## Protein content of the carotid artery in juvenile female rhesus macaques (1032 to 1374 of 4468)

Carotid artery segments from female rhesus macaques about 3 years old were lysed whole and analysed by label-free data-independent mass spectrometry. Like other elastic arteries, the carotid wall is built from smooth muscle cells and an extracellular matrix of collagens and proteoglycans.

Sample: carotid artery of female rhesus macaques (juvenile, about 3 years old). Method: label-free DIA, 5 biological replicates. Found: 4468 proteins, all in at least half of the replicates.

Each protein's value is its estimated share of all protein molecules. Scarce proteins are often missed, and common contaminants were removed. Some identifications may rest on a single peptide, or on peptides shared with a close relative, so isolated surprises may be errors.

Gene or accession	Name	Abundance (ppm)	Seen in
EGK_11058	NADP-retinol dehydrogenase	31	5/5
GPX4	Glutathione peroxidase	31	5/5
CCT5	T-complex protein 1 subunit epsilon	31	5/5
SNX9	Sorting nexin	31	5/5
AKR1A1	Aldo-keto reductase family 1 member A1	31	5/5
CNDP1	Cytosolic non-specific dipeptidase	31	5/5
A0A1D5QKU8		31	5/5
A0A0H4LJN0	Immunglobulin light chain variable region	31	5/5
F7H4T4		31	5/5
COMTD1	Catechol-O-methyltransferase domain containing 1	31	5/5
F6SIR2		31	5/5
TXNL1	Thioredoxin-like protein 1	31	5/5
ELAVL1	ELAV-like protein	31	5/5
EGK_21327	Ig-like domain-containing protein	31	5/5
OXSR1	Serine/threonine-protein kinase OSR1	31	5/5
G7NSK0		30	5/5
A0A1D5R1M9	S-phase kinase-associated protein 1	30	5/5
EGK_10759	Vasodilator-stimulated phosphoprotein	30	5/5
HCLS1	Hematopoietic lineage cell-specific protein	30	5/5
A0A1D5Q690		30	5/5
APPL1	DCC-interacting protein 13-alpha	30	5/5
ADD1	Alpha-adducin	30	5/5
G7MVH1		30	5/5
A0A0H4LVA9	Immunglobulin light chain variable region	30	5/5
PRKACB	cAMP-dependent protein kinase	30	5/5
RPTOR	Regulatory-associated protein of mTOR	30	5/5
LOC106999718	40S ribosomal protein S26	30	5/5
TPD52L1	TPD52 like 1	30	5/5
BAG3	BAG family molecular chaperone regulator 3	30	5/5
FLII	Protein flightless-1 homolog	30	5/5
EGK_09938	Endophilin-A2	30	5/5
SKP1	Serine/threonine-protein phosphatase	30	5/5
FDPS	Farnesyl pyrophosphate synthase	30	5/5
TRIM28	Transcription intermediary factor 1-beta	30	5/5
PSMC4	26S proteasome regulatory subunit 6B	30	5/5
A0A1D5QLC1		29	5/5
SNX2	Sorting nexin-2	29	5/5
F7GXQ7		29	5/5
SERPINF2	Serpin family F member 2	29	5/5
RBPMS	RNA binding protein, mRNA processing factor	29	5/5
A0A1D5QUX5		29	5/5
ETHE1	Persulfide dioxygenase ETHE1, mitochondrial	29	5/5
SEPTIN10	Septin 10	29	5/5
A0A1D5QG31		29	5/5
TIMM9	Mitochondrial import inner membrane translocase subunit	29	5/5
ASAH1	Acid ceramidase	29	5/5
ATP6V1B2	Vacuolar proton pump subunit B	29	5/5
MGST3	Glutathione S-transferase 3, mitochondrial	29	5/5
EGK_18323	Enhancer of rudimentary homolog	29	5/5
SUCLA2	Succinate--CoA ligase [ADP-forming] subunit beta, mitochondrial	29	5/5
EGK_21185	NAD(P) transhydrogenase, mitochondrial	29	5/5
F6STY8		29	5/5
MAT2A	S-adenosylmethionine synthase	29	5/5
SRSF7	Serine and arginine rich splicing factor 7	29	5/5
PTGDS	Prostaglandin-H2 D-isomerase	29	5/5
A0A1D5R3Z1		29	5/5
RPL5	60S ribosomal protein L5	29	5/5
PCBD1	Pterin-4-alpha-carbinolamine dehydratase	29	5/5
A0A1D5QF56		29	5/5
I0FHL1		28	5/5
EIF6	Eukaryotic translation initiation factor 6	28	5/5
H1FX	Histone H1x	28	5/5
A0A1D5QUH2		28	5/5
LSM3	U6 snRNA-associated Sm-like protein LSm3	28	5/5
PRDX4	thioredoxin-dependent peroxiredoxin	28	5/5
A0A1D5Q4K0		28	5/5
EGK_02392	Junctophilin-2	28	5/5
HEXB	Beta-hexosaminidase	28	5/5
NONO	Non-POU domain-containing octamer-binding protein	28	5/5
EGK_01892	Torsin-1A-interacting protein 1	28	5/5
PAFAH1B2	Platelet-activating factor acetylhydrolase IB subunit alpha2	28	5/5
SLC25A1	Tricarboxylate transport protein, mitochondrial	28	5/5
F7FEL4		28	5/5
APOB	Apolipoprotein B-100	28	5/5
RPN2	Dolichyl-diphosphooligosaccharide--protein glycosyltransferase subunit 2	28	5/5
IMMT	MICOS complex subunit MIC60	28	5/5
CYB5A	Cytochrome b5	28	5/5
UPK3A	Uroplakin 3A	28	5/5
CTNNB1	Catenin beta-1	28	5/5
SRP9	Signal recognition particle 9 kDa protein	28	5/5
MECP2	Methyl-CpG-binding protein 2	27	5/5
F7GF27		27	5/5
A0A1D5QJU7		27	5/5
GMPPB	Mannose-1-phosphate guanylyltransferase catalytic subunit beta	27	5/5
NAP1L4	Nucleosome assembly protein 1 like 4	27	5/5
IGFBP5	Insulin-like growth factor-binding protein 5	27	5/5
DARS1	Aspartate--tRNA ligase, cytoplasmic	27	5/5
C8A	Complement C8 alpha chain	27	5/5
APMAP	Adipocyte plasma membrane-associated protein	27	5/5
MSRB3	Peptide-methionine (R)-S-oxide reductase	27	5/5
POSTN	Periostin	27	5/5
TMX4	Thioredoxin related transmembrane protein 4	27	5/5
SNRPD3	Small nuclear ribonucleoprotein Sm D3	27	5/5
A0A1D5QG24		27	5/5
LMAN2	Lectin, mannose binding 2	27	5/5
WIPF1	WAS/WASL interacting protein family member 1	27	5/5
VWF	von Willebrand factor	27	5/5
SERPIND1	Heparin cofactor 2	27	5/5
UTRN	Utrophin	27	5/5
PSMA7	Proteasome subunit alpha type	27	5/5
CYFIP1	Cytoplasmic FMR1-interacting protein	27	5/5
CD200	OX-2 membrane glycoprotein	27	5/5
G7MS41		27	5/5
EGK_04825	Aspartyl aminopeptidase	27	5/5
A0A1D5QMG6	Ig-like domain-containing protein	27	5/5
A0A1D5Q761		27	5/5
NUDT3	Small ribosomal subunit protein eS10	26	5/5
ETF1	Eukaryotic peptide chain release factor subunit 1	26	5/5
A1BG	Alpha-1-B glycoprotein	26	5/5
TINF2	Magnesium-dependent phosphatase 1	26	5/5
DNAJB4	DnaJ heat shock protein family (Hsp40) member B4	26	5/5
ACOT9	Acyl-CoA thioesterase 9	26	5/5
CARHSP1	Calcium-regulated heat-stable protein 1	26	5/5
PRPH	Vimentin	26	5/5
F7D0N2		26	5/5
RTCB	RNA-splicing ligase RtcB homolog	26	5/5
SORBS2	Sorbin and SH3 domain containing 2	26	5/5
A0A1D5RH63		26	5/5
MYO18A	Unconventional myosin-XVIIIa	26	5/5
A0A1D5RL54		26	5/5
F7GNS6		26	5/5
IGFBP7	Insulin-like growth factor-binding protein 7	26	5/5
PSMA3	Proteasome subunit alpha type	26	5/5
A0A1D5Q088		26	5/5
F6RW81		26	5/5
RANBP1	Ran-specific GTPase-activating protein	26	5/5
GRB2	Growth factor receptor-bound protein 2	26	5/5
F7AUM4		26	4/5
RBBP9	Serine hydrolase RBBP9	26	5/5
MTCL1	Microtubule crosslinking factor 1	26	5/5
A0A1D5QL29		26	5/5
PAICS	Bifunctional phosphoribosylaminoimidazole carboxylase/phosphoribosylaminoimidazole succinocarboxamide synthetase	26	5/5
DYRK1A	Dual specificity tyrosine-phosphorylation-regulated kinase 1A	26	5/5
G7N6T5		26	5/5
NDUFA9	NADH dehydrogenase [ubiquinone] 1 alpha subcomplex subunit 9, mitochondrial	26	5/5
A0A1D5Q0B2		26	5/5
EGK_16789	Putative histone-lysine N-methyltransferase PRDM6	26	5/5
RAA1	Angiogenin	26	4/5
U2AF2	Splicing factor U2AF subunit	26	5/5
EPHX1	Epoxide hydrolase	26	5/5
RPL35	Large ribosomal subunit protein uL29	26	5/5
HINT2	Histidine triad nucleotide binding protein 2	26	5/5
A0A1Z2TI05	Immunglobulin light chain variable region	26	3/5
F7HEQ3		26	5/5
NEFL	Neurofilament light polypeptide	26	5/5
DCXR	L-xylulose reductase	26	5/5
PSMA5	Proteasome subunit alpha type	26	5/5
NME3	Nucleoside diphosphate kinase	26	5/5
LOC705696	Eukaryotic translation initiation factor 3 subunit C	26	5/5
F7HAK4		26	5/5
A0A1D5Q750		25	5/5
MYOF	Myoferlin	25	5/5
SPTB	Spectrin beta chain	25	5/5
SLC44A2	Choline transporter-like protein	25	5/5
RAB1A	RAB1A, member RAS onco family	25	5/5
SEPTIN8	Septin	25	5/5
F7E6U0		25	5/5
TMED10	Transmembrane emp24 domain-containing protein 10	25	5/5
USO1	General vesicular transport factor p115	25	5/5
EGK_02871	Small ribosomal subunit protein eS10	25	5/5
EGK_01803	ADP-ribosylation factor-like protein 8A	25	5/5
G7N8I5		25	5/5
AP1B1	AP complex subunit beta	25	5/5
F6WIP3		25	5/5
HARS1	Histidine--tRNA ligase, cytoplasmic	25	5/5
CAVIN2	Caveolae associated protein 2	25	5/5
EGK_20177	Peptidyl-prolyl cis-trans isomerase	25	5/5
ADK	Adenosine kinase	25	5/5
A0A1D5QT54		25	5/5
MBL1	Mannose-binding protein C	25	5/5
LOC702046	Serpin B6	25	5/5
A0A1D5RDF7		25	4/5
A0A0H4LDU5	Immunglobulin light chain variable region	25	4/5
GNG12	Guanine nucleotide-binding protein subunit gamma	25	5/5
ALCAM	CD166 antigen	25	5/5
MARC2	Mitochondrial amidoxime reducing component 2	25	5/5
F7GJL7		25	5/5
A0A1D5QIV4		25	5/5
EGK_13264	Carbonyl reductase (NADPH)	25	5/5
EGK_17166	Clathrin light chain	25	5/5
LOC708660	Ubiquinol-cytochrome c reductase hinge protein	25	5/5
F7HLH3		25	4/5
PA2G4	Proliferation-associated protein 2G4	25	5/5
MAOB	Amine oxidase	25	5/5
MBNL1	Muscleblind like splicing regulator 1	25	5/5
HEBP1	Heme-binding protein 1	25	5/5
A0A1D5Q6N4		25	5/5
EGK_17842	Protein unc-45 homolog A	25	5/5
PGLYRP2	Peptidoglycan recognition protein 2	25	5/5
C2	Complement C2	25	5/5
ENO2	phosphopyruvate hydratase	24	5/5
EGK_00223	Mannan-binding lectin serine protease 2	24	5/5
CSRP2	Cysteine and glycine-rich protein 2	24	5/5
ATP8	ATP synthase complex subunit 8	24	5/5
A0A1D5Q284		24	5/5
GFAP	Glial fibrillary acidic protein	24	3/5
KPNB1	Importin subunit beta-1	24	5/5
F7GMK4	Ig-like domain-containing protein	24	5/5
A0A1D5R3U7		24	4/5
PLPP3	Phospholipid phosphatase 3	24	5/5
DYRK4	Dual specificity tyrosine-phosphorylation-regulated kinase 4	24	4/5
FRMPD1	FERM and PDZ domain-containing protein 1	24	5/5
A0A1D5QG35		24	5/5
DCTN3	Dynactin subunit 3	24	5/5
C1QBP	Complement component 1 Q subcomponent-binding protein, mitochondrial	24	5/5
A0A1D5Q3W5		24	5/5
A0A1D5QBY3		24	5/5
F7DBT5		24	5/5
SNTB1	Beta-1-syntrophin	24	5/5
TXNDC5	Thioredoxin domain-containing protein 5	24	5/5
A0A1D5QSQ7		24	5/5
CFH-L	Complement factor H-like protein	24	5/5
F6T0Z6		24	5/5
A0A1D5Q8W8		24	5/5
A0A0H4LFI5	Immunglobulin light chain variable region	24	5/5
ATP5PD	ATP synthase peripheral stalk subunit d	24	5/5
PPP2R2A	Serine/threonine-protein phosphatase 2A 55 kDa regulatory subunit B	24	5/5
EGK_01003	Glycogen debranching enzyme	24	5/5
USMG5	Up-regulated during skeletal muscle growth protein 5	24	5/5
SNRPD2	Small nuclear ribonucleoprotein Sm D2	24	5/5
TMED9	Transmembrane emp24 domain-containing protein 9	24	5/5
ZMIZ1	Zinc finger MIZ-type containing 1	24	4/5
PKN1	Serine/threonine-protein kinase N1	24	5/5
UBE2I	Ubiquitin conjugating enzyme E2 I	23	5/5
A0A1D5RIA2		23	5/5
CCDC6	Coiled-coil domain containing 6	23	5/5
HDGF	Heparin binding growth factor	23	5/5
A0A1D5R8D1		23	5/5
GSS	Glutathione synthetase	23	5/5
REEP5	Receptor expression-enhancing protein	23	5/5
A0A1D5Q6B6	Large ribosomal subunit protein eL24	23	5/5
COPG1	Coatomer subunit gamma	23	5/5
A0A1D5RBV9		23	5/5
A0A1D5RAV0		23	5/5
Mamu-DRB	MHC class II DRB antigen	23	5/5
COPB1	Coatomer subunit beta	23	5/5
NHLRC2	NHL repeat containing 2	23	5/5
ATP6V1E1	ATPase H+ transporting V1 subunit E1	23	5/5
F7C7H6		23	5/5
F7HQL2		23	5/5
EGK_10893	Reticulocalbin-3	23	5/5
BCAP31	B-cell receptor-associated protein	23	5/5
PAK2	non-specific serine/threonine protein kinase	23	5/5
SRPX	Sushi repeat containing protein X-linked	23	5/5
CMBL	Carboxymethylenebutenolidase homolog	23	5/5
NAPG	Gamma-soluble NSF attachment protein	23	5/5
TROVE2	RNA-binding protein RO60	23	5/5
A0A1D5R4A9		23	5/5
PRTFDC1	Hypoxanthine phosphoribosyltransferase	23	5/5
F7HHF9	26S proteasome regulatory subunit 4	23	5/5
TUBB4A	Tubulin beta chain	23	5/5
EGK_02619	Heat shock protein family A (Hsp70) member 12B	23	5/5
A0A1D5QDQ9		22	5/5
EGK_12173	Dynein light intermediate chain	22	5/5
PRPSAP1	Phosphoribosyl pyrophosphate synthase-associated protein 1	22	5/5
DCTN1	Dynactin subunit 1	22	5/5
LRRN4CL	LRRN4 C-terminal like	22	5/5
H9H423		22	5/5
A0A0H4LJP2	Immunglobulin light chain variable region	22	5/5
SH3GLB2	Endophilin-B2	22	5/5
G7NGU1		22	5/5
A0A1D5QBS2		22	5/5
A0A1D5QW22		22	5/5
TBC1D9B	TBC1 domain family member 9B	22	5/5
A0A1D5R5M1		22	5/5
PSMB4	Proteasome subunit beta	22	5/5
KRT8	Keratin, type II cytoskeletal 8	22	5/5
RBBP7	Histone-binding protein RBBP7 isoform 2	22	5/5
ITIH1	Inter-alpha-trypsin inhibitor heavy chain H1	22	5/5
A0A1D5Q7F7		22	5/5
A0A1D5QJB5		22	5/5
EGK_21102	Uncharacterized protein	22	5/5
LGALS3BP	Galectin-3-binding protein	22	5/5
CHMP4B	Charged multivesicular body protein 4B	22	5/5
EGK_09570	Rho-associated protein kinase 1	22	5/5
CCN3	CCN family member 3	22	5/5
ACOT7	palmitoyl-CoA hydrolase	22	5/5
A0A1D5R749		22	5/5
CLNS1A	Methylosome subunit pICln	22	5/5
PSMC2	26S proteasome regulatory subunit 7	22	5/5
A0A1D5Q4G7		22	5/5
VMA21	Vacuolar ATPase assembly integral membrane protein VMA21	22	4/5
PIN1	Peptidyl-prolyl cis-trans isomerase	22	5/5
ADD3	Gamma-adducin isoform b	22	5/5
EGK_08854	C-type mannose receptor 2	22	5/5
F7FM98		22	4/5
NMRAL1	NmrA-like family domain-containing protein 1	22	5/5
AIP	peptidylprolyl isomerase	22	5/5
LOC706634	glutathione transferase	22	5/5
PSMD3	26S proteasome non-ATPase regulatory subunit 3	21	5/5
TMEM65	Transmembrane protein 65	21	5/5
LRRC47	Leucine-rich repeat-containing protein 47	21	5/5
TIMM13	Mitochondrial import inner membrane translocase subunit	21	5/5
EPRS	Bifunctional glutamate/proline--tRNA ligase	21	5/5
VARS1	Valine--tRNA ligase	21	5/5
AZGP1	Zinc-alpha-2-glycoprotein	21	5/5
SAMHD1	Deoxynucleoside triphosphate triphosphohydrolase SAMHD1	21	5/5
A0A1D5QPP4		21	5/5
EGK_04008	CCHC-type domain-containing protein	21	5/5
SF3B3	Splicing factor 3B subunit 3	21	5/5
A0A1D5R6H8		21	5/5
F6W0F3	Large ribosomal subunit protein eL34	21	5/5
FUBP1	Far upstream element-binding protein 1	21	5/5
AP2A2	AP-2 complex subunit alpha	21	5/5
EGK_09713	Asparagine--tRNA ligase, cytoplasmic	21	4/5
NDUFS2	NADH dehydrogenase [ubiquinone] iron-sulfur protein 2, mitochondrial	21	5/5
MAGOH	Protein mago nashi homolog	21	5/5
ACSL3	long-chain-fatty-acid--CoA ligase	21	5/5
ZC2HC1C	Zinc finger C2HC-type containing 1C	21	5/5
PROSC	Pyridoxal phosphate homeostasis protein	21	5/5
A0A1D5RHL0		21	5/5
EGK_08060	Mitochondrial 2-oxoglutarate/malate carrier protein	21	5/5
GPNMB	Transmembrane glycoprotein NMB	21	5/5
EGK_07971	protein-lysine 6-oxidase	21	5/5
RPS11	Small ribosomal subunit protein uS17	21	5/5
SPTBN2	Spectrin beta chain	21	4/5
F7EJW4	NADH dehydrogenase [ubiquinone] iron-sulfur protein 5	21	5/5
C1QC	Complement C1q C chain	21	5/5
UFD1	Ubiquitin recognition factor in ER associated degradation 1	21	5/5
RRBP1	Ribosome-binding protein 1	21	5/5
A0A1D5RBN3		21	5/5
LXN	Latexin	21	5/5
UBA3	NEDD8-activating enzyme E1 catalytic subunit	21	5/5
EGK_21557	Ig-like domain-containing protein	21	4/5
A0A1D5QD87		21	5/5
F6PTJ8		21	5/5
A0A1D5RJ26		21	5/5
LCP1	Lymphocyte cytosolic protein 1	20	5/5
PEA15	Astrocytic phosphoprotein PEA-15	20	5/5
FLOT1	Flotillin	20	5/5
LOC114669765	Sulfotransferase	20	5/5
EGK_18824	Glutathione reductase	20	5/5
NARS1	Asparagine--tRNA ligase, cytoplasmic	20	5/5
ATP6V1A	V-type proton ATPase catalytic subunit A	20	5/5
GYG1	glycogenin glucosyltransferase	20	5/5
UPF1	Regulator of nonsense transcripts 1	20	5/5
EGK_02919	NIPSNAP domain-containing protein	20	5/5
EGK_06286	Protein FAM180B	20	5/5
EGK_02840	Ig-like domain-containing protein	20	5/5
DBN1	Drebrin	20	5/5
SCCPDH	Saccharopine dehydrogenase-like oxidoreductase	20	5/5
CNTN1	Contactin-1	20	5/5
SNRPB	Small nuclear ribonucleoprotein-associated protein	20	5/5